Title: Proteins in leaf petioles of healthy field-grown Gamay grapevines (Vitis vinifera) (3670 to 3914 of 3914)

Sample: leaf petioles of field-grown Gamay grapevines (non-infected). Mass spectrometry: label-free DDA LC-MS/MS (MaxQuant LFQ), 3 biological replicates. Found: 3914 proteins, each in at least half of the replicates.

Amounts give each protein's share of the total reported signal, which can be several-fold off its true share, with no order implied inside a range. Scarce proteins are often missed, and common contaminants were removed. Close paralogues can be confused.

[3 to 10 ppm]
{"gene": "MJE1", "name": "Methyl jasmonate esterase 1"}
{"gene": "PLDZ", "name": "PLD phosphodiesterase domain-containing protein"}
{"gene": "rpl22", "name": "50S ribosomal protein L22, chloroplastic"}
{"gene": "VITISV_002630", "name": "Uncharacterized protein"}
{"gene": "VITISV_003084", "name": "Glycosyltransferase"}
{"gene": "VITISV_011432", "name": "ribonuclease Z"}
{"gene": "VITISV_015730", "name": "Nuclear pore complex protein NUP1"}
{"gene": "VITISV_015731", "name": "5'-nucleotidase"}
{"gene": "VITISV_022298", "name": "Glycosyltransferase"}
{"gene": "VITISV_023634", "name": "7,8-dihydroneopterin aldolase"}
{"gene": "VITISV_032031", "name": "Geranylgeranyl pyrophosphate synthase, chloroplastic"}
{"gene": "VITISV_034376", "name": "Post-GPI attachment to proteins factor 3"}
{"gene": "VITISV_035942", "name": "peptidylprolyl isomerase"}
{"gene": "VITISV_040233", "name": "Uncharacterized protein"}
{"gene": "VITISV_043788", "name": "Splicing factor 3B subunit 3"}
{"gene": "VITISV_043806", "name": "MAR-binding filament-like protein 1-1"}
{"gene": "VIT_00s0131g00340", "name": "Annexin D4"}
{"gene": "VIT_00s0153g00050", "name": "glutathione transferase"}
{"gene": "VIT_00s0323g00050", "name": "Pectinesterase inhibitor domain-containing protein"}
{"gene": "VIT_00s0897g00010", "name": "Uncharacterized protein"}
{"gene": "VIT_01s0011g02280", "name": "Alanine--tRNA ligase"}
{"gene": "VIT_01s0011g03200", "name": "GDT1 family protein"}
{"gene": "VIT_01s0026g02340", "name": "Methyltransferase"}
{"gene": "VIT_01s0137g00010", "name": "NADH dehydrogenase [ubiquinone] 1 beta subcomplex subunit 7"}
{"gene": "VIT_01s0150g00600", "name": "Nucleotide exchange factor Fes1 domain-containing protein"}
{"gene": "VIT_02s0025g01070", "name": "CHCH domain-containing protein"}
{"gene": "VIT_02s0025g01250", "name": "Protein SEH1"}
{"gene": "VIT_02s0025g03430", "name": "GMP synthase [glutamine-hydrolyzing]"}
{"gene": "VIT_02s0025g04750", "name": "Glyoxylate/hydroxypyruvate reductase HPR3"}
{"gene": "VIT_02s0236g00040", "name": "PPIase cyclophilin-type domain-containing protein"}
{"gene": "VIT_03s0091g00720", "name": "RING-type domain-containing protein"}
{"gene": "VIT_04s0008g01440", "name": "Mitochondrial distribution and morphology protein 35"}
{"gene": "VIT_04s0008g06260", "name": "Ribosomal RNA-processing protein 42"}
{"gene": "VIT_04s0023g02920", "name": "Protein FMP32, mitochondrial"}
{"gene": "VIT_04s0043g00870", "name": "Uncharacterized protein"}
{"gene": "VIT_05s0020g00690", "name": "Pentatricopeptide repeat-containing protein, chloroplastic"}
{"gene": "VIT_05s0020g01200", "name": "Kinesin-like protein"}
{"gene": "VIT_05s0020g01830", "name": "CASP-like protein 1D1"}
{"gene": "VIT_05s0020g03430", "name": "Imidazoleglycerol-phosphate dehydratase"}
{"gene": "VIT_05s0049g01330", "name": "Glycolipid transfer protein domain-containing protein"}
{"gene": "VIT_06s0004g05490", "name": "Uncharacterized protein"}
{"gene": "VIT_06s0004g08210", "name": "Protein kinase domain-containing protein"}
{"gene": "VIT_06s0009g01000", "name": "RING-type E3 ubiquitin transferase"}
{"gene": "VIT_06s0009g01200", "name": "Protein argonaute 4"}
{"gene": "VIT_06s0080g01150", "name": "Nuclear speckle splicing regulatory protein 1 N-terminal domain-containing protein"}
{"gene": "VIT_07s0005g01670", "name": "Uncharacterized protein"}
{"gene": "VIT_07s0031g01560", "name": "Uncharacterized protein"}
{"gene": "VIT_07s0104g00370", "name": "Isoamylase 2, chloroplastic"}
{"gene": "VIT_08s0007g03300", "name": "Iron-sulfur cluster biosynthesis family protein"}
{"gene": "VIT_08s0007g03940", "name": "C2H2-type domain-containing protein"}
{"gene": "VIT_08s0007g04400", "name": "RNA helicase"}
{"gene": "VIT_08s0007g06830", "name": "Uncharacterized protein"}
{"gene": "VIT_08s0032g00110", "name": "RRM domain-containing protein"}
{"gene": "VIT_08s0032g00790", "name": "ABC transporter domain-containing protein"}
{"gene": "VIT_08s0040g02400", "name": "Interactor of constitutive active ROPs 2, chloroplastic"}
{"gene": "VIT_09s0002g04600", "name": "Ras-related protein RHN1"}
{"gene": "VIT_10s0003g00300", "name": "Sugar phosphate transporter domain-containing protein"}
{"gene": "VIT_10s0003g00540", "name": "Uncharacterized protein"}
{"gene": "VIT_11s0016g02120", "name": "Translation machinery-associated protein 22"}
{"gene": "VIT_11s0103g00120", "name": "phenylalanine--tRNA ligase"}
{"gene": "VIT_12s0028g02100", "name": "S5 DRBM domain-containing protein"}
{"gene": "VIT_12s0028g03630", "name": "E2 ubiquitin-conjugating enzyme"}
{"gene": "VIT_12s0035g00840", "name": "Coiled-coil domain-containing protein 47"}
{"gene": "VIT_12s0057g00550", "name": "WRKY domain-containing protein"}
{"gene": "VIT_12s0134g00460", "name": "Ig-like domain-containing protein"}
{"gene": "VIT_12s0142g00670", "name": "RNA helicase"}
{"gene": "VIT_13s0019g00320", "name": "PsbP C-terminal domain-containing protein"}
{"gene": "VIT_13s0019g02000", "name": "PUM-HD domain-containing protein"}
{"gene": "VIT_13s0067g01710", "name": "S1 motif domain-containing protein"}
{"gene": "VIT_13s0067g02060", "name": "Lipoyl-binding domain-containing protein"}
{"gene": "VIT_13s0067g03260", "name": "Methylesterase 17"}
{"gene": "VIT_14s0060g00360", "name": "Aminotransferase class V domain-containing protein"}
{"gene": "VIT_14s0060g01030", "name": "Thioredoxin domain-containing protein"}
{"gene": "VIT_14s0060g01180", "name": "Homeobox protein knotted-1-like 1"}
{"gene": "VIT_14s0083g00690", "name": "Hexosyltransferase"}
{"gene": "VIT_15s0046g01210", "name": "Glycosyltransferase"}
{"gene": "VIT_16s0039g00300", "name": "Uncharacterized protein"}
{"gene": "VIT_16s0039g01850", "name": "t-SNARE coiled-coil homology domain-containing protein"}
{"gene": "VIT_16s0039g02240", "name": "ADP-ribosylation factor"}
{"gene": "VIT_18s0001g02810", "name": "AMP-dependent synthetase/ligase domain-containing protein"}
{"gene": "VIT_18s0001g03600", "name": "Class II Histidinyl-tRNA synthetase (HisRS)-like catalytic core domain-containing protein"}
{"gene": "VIT_18s0001g06590", "name": "RNA-binding protein CP33, chloroplastic"}
{"gene": "VIT_18s0001g07710", "name": "BEACH domain-containing protein B"}
{"gene": "VIT_18s0001g09890", "name": "D-3-phosphoglycerate dehydrogenase"}
{"gene": "VIT_18s0001g13570", "name": "EF-hand domain-containing protein"}
{"gene": "VIT_18s0041g00730", "name": "eRF1/Pelota-like N-terminal domain-containing protein"}
{"gene": "VIT_18s0041g01040", "name": "Glycosyltransferase"}
{"gene": "VIT_18s0089g01240", "name": "CLP protease regulatory subunit CLPX3, mitochondrial"}
{"gene": "VIT_18s0122g00830", "name": "C2 NT-type domain-containing protein"}
{"gene": "VIT_18s0157g00090", "name": "Tryptophan aminotransferase-related protein 4"}
{"gene": "VIT_19s0014g00830", "name": "non-specific serine/threonine protein kinase"}
{"gene": "VIT_19s0015g01790", "name": "WPP domain-interacting protein 1"}
{"gene": "VIT_19s0027g00030", "name": "Cytochrome P450 CYP72A219"}
{"gene": "VIT_19s0027g00130", "name": "Translation initiation factor IF-2, chloroplastic"}
{"gene": "VIT_19s0085g01150", "name": "Isocitrate dehydrogenase"}
{"gene": "VIT_19s0090g00810", "name": "Glutamine amidotransferase domain-containing protein"}
{"gene": "VIT_19s0090g01210", "name": "peptidylprolyl isomerase"}
{"gene": "VIT_19s0090g01280", "name": "Lipid-binding serum glycoprotein C-terminal domain-containing protein"}

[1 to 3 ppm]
{"gene": "CBL06", "protein name": "protein-serine/threonine phosphatase"}
{"gene": "VITISV_002058", "protein name": "CTP synthase"}
{"gene": "VITISV_003476", "protein name": "Phosphotransferase"}
{"gene": "VITISV_005665", "protein name": "Protein SRC1"}
{"gene": "VITISV_007757", "protein name": "non-specific serine/threonine protein kinase"}
{"gene": "VITISV_008965", "protein name": "Phosphate transporter"}
{"gene": "VITISV_014803", "protein name": "Indeterminate(ID)-domain 5"}
{"gene": "VITISV_016640", "protein name": "Uncharacterized protein"}
{"gene": "VITISV_020873", "protein name": "Inositol-1-monophosphatase"}
{"gene": "VITISV_026126", "protein name": "ABC transporter domain-containing protein"}
{"gene": "VITISV_028558", "protein name": "Uncharacterized protein"}
{"gene": "VITISV_028979", "protein name": "Plastid movement impaired 2"}
{"gene": "VITISV_030076", "protein name": "Uncharacterized protein"}
{"gene": "VITISV_037750", "protein name": "non-specific serine/threonine protein kinase"}
{"gene": "VITISV_040668", "protein name": "Peptidase M16C associated domain-containing protein"}
{"gene": "VITISV_043049", "protein name": "SUN domain-containing protein"}
{"gene": "VIT_00s0220g00090", "protein name": "Mitochondrial proton/calcium exchanger protein"}
{"gene": "VIT_00s0229g00110", "protein name": "Agenet domain-containing protein"}
{"gene": "VIT_00s0250g00020", "protein name": "Dual specificity protein phosphatase 4"}
{"gene": "VIT_00s0291g00020", "protein name": "Uncharacterized protein"}
{"gene": "VIT_00s0391g00020", "protein name": "Haloacid dehalogenase-like hydrolase domain-containing protein"}
{"gene": "VIT_00s0598g00040", "protein name": "Uncharacterized protein"}
{"gene": "VIT_00s0865g00020", "protein name": "Uncharacterized protein"}
{"gene": "VIT_00s1232g00020", "protein name": "Large ribosomal subunit protein bL12 C-terminal domain-containing protein"}
{"gene": "VIT_01s0011g04860", "protein name": "Auxin efflux carrier component"}
{"gene": "VIT_01s0011g05280", "protein name": "Transmembrane protein 214-A"}
{"gene": "VIT_01s0011g06240", "protein name": "Cytochrome b561 domain-containing protein"}
{"gene": "VIT_01s0011g06330", "protein name": "65-kDa microtubule-associated protein 6"}
{"gene": "VIT_01s0146g00060", "protein name": "Glucose-6-phosphate 1-dehydrogenase"}
{"gene": "VIT_01s0150g00290", "protein name": "No exine formation 1"}
{"gene": "VIT_02s0025g02550", "protein name": "AB hydrolase-1 domain-containing protein"}
{"gene": "VIT_02s0033g01370", "protein name": "Urea-proton symporter DUR3"}
{"gene": "VIT_02s0033g01410", "protein name": "Glycoside hydrolase family 31 N-terminal domain-containing protein"}
{"gene": "VIT_02s0087g00190", "protein name": "SH3 domain-containing protein"}
{"gene": "VIT_02s0087g00770", "protein name": "ABC transporter E family member 2"}
{"gene": "VIT_03s0017g01640", "protein name": "cysteine--tRNA ligase"}
{"gene": "VIT_03s0038g04390", "protein name": "Late embryogenesis abundant protein"}
{"gene": "VIT_03s0063g02410", "protein name": "SWI/SNF complex subunit SWI3D"}
{"gene": "VIT_03s0110g00350", "protein name": "Tetraketide alpha-pyrone reductase 1"}
{"gene": "VIT_04s0008g04160", "protein name": "BURP domain-containing protein"}
{"gene": "VIT_04s0008g04240", "protein name": "2Fe-2S ferredoxin-type domain-containing protein"}
{"gene": "VIT_04s0008g05800", "protein name": "Tudor domain-containing protein"}
{"gene": "VIT_04s0023g00080", "protein name": "Protein LUTEIN DEFICIENT 5, chloroplastic"}
{"gene": "VIT_04s0023g00160", "protein name": "Flavin mononucleotide hydrolase 1, chloroplatic"}
{"gene": "VIT_04s0023g01820", "protein name": "ADP-ribosylation factor-like protein 2"}
{"gene": "VIT_04s0023g01890", "protein name": "Late embryogenesis abundant protein D-29"}
{"gene": "VIT_04s0023g02810", "protein name": "Aldehyde dehydrogenase"}
{"gene": "VIT_05s0020g01880", "protein name": "NAD(P)-binding Rossmann-fold superfamily protein"}
{"gene": "VIT_05s0029g00350", "protein name": "Heat stress transcription factor A-5"}
{"gene": "VIT_05s0051g00640", "protein name": "Purple acid phosphatase"}
{"gene": "VIT_05s0094g00800", "protein name": "U5 small nuclear ribonucleoprotein 40 kDa protein"}
{"gene": "VIT_06s0004g06760", "protein name": "NADH:ubiquinone reductase (non-electrogenic)"}
{"gene": "VIT_06s0004g07570", "protein name": "E3 ubiquitin-protein ligase listerin"}
{"gene": "VIT_06s0080g01100", "protein name": "Protein FAM210B, mitochondrial"}
{"gene": "VIT_07s0005g01440", "protein name": "Vacuolar protein sorting-associated protein 51 homolog"}
{"gene": "VIT_07s0005g01770", "protein name": "RNA helicase"}
{"gene": "VIT_07s0031g00650", "protein name": "Protein DCL, chloroplastic"}
{"gene": "VIT_07s0104g00110", "protein name": "Antifungal protein ginkbilobin-2"}
{"gene": "VIT_07s0141g00250", "protein name": "CG-1 domain-containing protein"}
{"gene": "VIT_08s0007g05080", "protein name": "Small acidic protein-like domain-containing protein"}
{"gene": "VIT_08s0007g07470", "protein name": "Uncharacterized protein"}
{"gene": "VIT_08s0032g00460", "protein name": "Aminotransferase-like plant mobile domain-containing protein"}
{"gene": "VIT_08s0040g00440", "protein name": "Serine hydrolase domain-containing protein"}
{"gene": "VIT_08s0040g03400", "protein name": "Short-chain dehydrogenase TIC 32, chloroplastic"}
{"gene": "VIT_08s0056g01150", "protein name": "NADH-cytochrome b5 reductase"}
{"gene": "VIT_08s0058g00270", "protein name": "Importin N-terminal domain-containing protein"}
{"gene": "VIT_08s0058g00370", "protein name": "GYF domain-containing protein"}
{"gene": "VIT_08s0058g00540", "protein name": "Protein kinase domain-containing protein"}
{"gene": "VIT_08s0105g00460", "protein name": "Acyl-coenzyme A oxidase 4, peroxisomal"}
{"gene": "VIT_09s0002g00550", "protein name": "GDSL esterase/lipase 1"}
{"gene": "VIT_09s0002g00910", "protein name": "Exocyst subunit Exo70 family protein"}
{"gene": "VIT_09s0002g01450", "protein name": "NAD(P)-binding domain-containing protein"}
{"gene": "VIT_09s0002g02610", "protein name": "Jacalin-type lectin domain-containing protein"}
{"gene": "VIT_09s0002g03510", "protein name": "Protein PAF1-like"}
{"gene": "VIT_09s0002g05110", "protein name": "Integrase catalytic domain-containing protein"}
{"gene": "VIT_09s0002g07210", "protein name": "Chaperone protein DnaJ"}
{"gene": "VIT_09s0018g01270", "protein name": "Ribulose bisphosphate carboxylase/oxygenase activase, chloroplastic"}
{"gene": "VIT_09s0054g00930", "protein name": "7-dehydrocholesterol reductase"}
{"gene": "VIT_10s0003g04970", "protein name": "N-acetyl-D-glucosamine kinase"}
{"gene": "VIT_10s0042g00140", "protein name": "Dihydroorotate dehydrogenase (quinone), mitochondrial"}
{"gene": "VIT_10s0116g00100", "protein name": "Protein kinase domain-containing protein"}
{"gene": "VIT_11s0016g04530", "protein name": "RecQ mediated genome instability protein 1 OB-fold domain-containing protein"}
{"gene": "VIT_11s0118g00440", "protein name": "CYTH domain-containing protein"}
{"gene": "VIT_12s0028g03430", "protein name": "RNA polymerase II subunit 5-mediating protein-like"}
{"gene": "VIT_13s0019g02390", "protein name": "Folylpolyglutamate synthase"}
{"gene": "VIT_13s0019g03600", "protein name": "Transcription factor CBF/NF-Y/archaeal histone domain-containing protein"}
{"gene": "VIT_13s0019g05380", "protein name": "Uncharacterized protein"}
{"gene": "VIT_13s0067g03000", "protein name": "beta-galactosidase"}
{"gene": "VIT_14s0006g01240", "protein name": "AMP-activated protein kinase glycogen-binding domain-containing protein"}
{"gene": "VIT_14s0030g01520", "protein name": "Cysteine synthase"}
{"gene": "VIT_14s0060g02430", "protein name": "PsbP C-terminal domain-containing protein"}
{"gene": "VIT_14s0068g00500", "protein name": "UDP-glycosyltransferase 83A1"}
{"gene": "VIT_14s0108g00940", "protein name": "Starch synthase, chloroplastic/amyloplastic"}
{"gene": "VIT_14s0108g01560", "protein name": "Alpha-1,4 glucan phosphorylase"}
{"gene": "VIT_14s0171g00530", "protein name": "Serine/threonine protein phosphatase 2A regulatory subunit"}
{"gene": "VIT_14s0219g00250", "protein name": "Mitochondrial inner membrane protease ATP23"}
{"gene": "VIT_15s0021g01850", "protein name": "Peptidylprolyl isomerase"}
{"gene": "VIT_15s0048g00360", "protein name": "3-phosphoshikimate 1-carboxyvinyltransferase"}
{"gene": "VIT_15s0048g00660", "protein name": "Autophagy-related protein"}
{"gene": "VIT_16s0013g00240", "protein name": "4a-hydroxytetrahydrobiopterin dehydratase"}
{"gene": "VIT_16s0022g00490", "protein name": "Embryo yellow protein"}
{"gene": "VIT_16s0050g01070", "protein name": "CobQ/CobB/MinD/ParA nucleotide binding domain-containing protein"}
{"gene": "VIT_16s0050g01430", "protein name": "Protein SAR DEFICIENT 4"}
{"gene": "VIT_16s0098g01650", "protein name": "protein-serine/threonine phosphatase"}
{"gene": "VIT_16s0098g01660", "protein name": "K Homology domain-containing protein"}
{"gene": "VIT_16s0100g00350", "protein name": "ABC transporter B family member 28"}
{"gene": "VIT_16s0100g00470", "protein name": "BAG family molecular chaperone regulator 1"}
{"gene": "VIT_17s0000g00660", "protein name": "Metalloenzyme domain-containing protein"}
{"gene": "VIT_17s0000g01200", "protein name": "CBS domain-containing protein CBSCBSPB1"}
{"gene": "VIT_17s0000g01780", "protein name": "Mitochondrial pyruvate carrier"}
{"gene": "VIT_17s0000g03270", "protein name": "Dipeptide epimerase"}
{"gene": "VIT_17s0000g06240", "protein name": "Uncharacterized protein"}
{"gene": "VIT_17s0000g08930", "protein name": "WD40 repeat-containing protein SMU1"}
{"gene": "VIT_17s0000g10260", "protein name": "ABC1 atypical kinase-like domain-containing protein"}
{"gene": "VIT_18s0001g02370", "protein name": "AAA+ ATPase domain-containing protein"}
{"gene": "VIT_18s0001g03550", "protein name": "Molybdopterin synthase sulfur carrier subunit"}
{"gene": "VIT_18s0001g05690", "protein name": "protein-serine/threonine phosphatase"}
{"gene": "VIT_18s0072g00400", "protein name": "Thioredoxin domain-containing protein"}
{"gene": "VIT_18s0072g01170", "protein name": "C2 domain-containing protein"}
{"gene": "VIT_18s0089g00920", "protein name": "RRM domain-containing protein"}
{"gene": "VIT_19s0014g01350", "protein name": "ALOG domain-containing protein"}
{"gene": "VIT_19s0090g00830", "protein name": "Aspartic proteinase A1"}
{"gene": "VvChi4A", "protein name": "Class IV endochitinase"}

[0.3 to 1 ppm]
{"gene name": "VITISV_014605", "description": "FRIGIDA-like protein"}
{"gene name": "VITISV_024924", "description": "Uncharacterized protein"}
{"gene name": "VITISV_028729", "description": "DNAJ-containing protein X-domain domain-containing protein"}
{"gene name": "VITISV_029752", "description": "O-fucosyltransferase family protein"}
{"gene name": "VITISV_033595", "description": "Uncharacterized protein"}
{"gene name": "VIT_01s0011g06030", "description": "CCZ1/INTU/HSP4 first Longin domain-containing protein"}
{"gene name": "VIT_02s0025g03970", "description": "30S ribosomal protein S1"}
{"gene name": "VIT_03s0097g00670", "description": "Uncharacterized protein"}
{"gene name": "VIT_04s0044g01310", "description": "NAD(P)H-quinone oxidoreductase subunit O, chloroplastic"}
{"gene name": "VIT_08s0007g01460", "description": "Peptidylprolyl isomerase"}
{"gene name": "VIT_08s0007g07960", "description": "J domain-containing protein"}
{"gene name": "VIT_08s0032g00690", "description": "D-lactate dehydrogenase (cytochrome)"}
{"gene name": "VIT_09s0002g07340", "description": "BED-type domain-containing protein"}
{"gene name": "VIT_11s0016g00770", "description": "Uncharacterized protein"}
{"gene name": "VIT_11s0065g00140", "description": "non-specific serine/threonine protein kinase"}
{"gene name": "VIT_13s0067g00230", "description": "Glycosyl transferase 64 domain-containing protein"}
{"gene name": "VIT_14s0060g00650", "description": "Protein NIM1-INTERACTING 1"}
{"gene name": "VIT_14s0066g02170", "description": "procollagen-proline 4-dioxygenase"}
{"gene name": "VIT_14s0108g01290", "description": "Uncharacterized protein"}
{"gene name": "VIT_17s0000g04750", "description": "UDP-glycosyltransferase 89B1"}
{"gene name": "VIT_17s0000g05550", "description": "Protein NRT1/ PTR family 2.11"}
{"gene name": "VIT_18s0001g02600", "description": "S1 motif domain-containing protein"}
{"gene name": "ycf3", "description": "Photosystem I assembly protein Ycf3"}

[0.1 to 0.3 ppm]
{"gene": "rpl33", "protein": "Large ribosomal subunit protein bL33c"}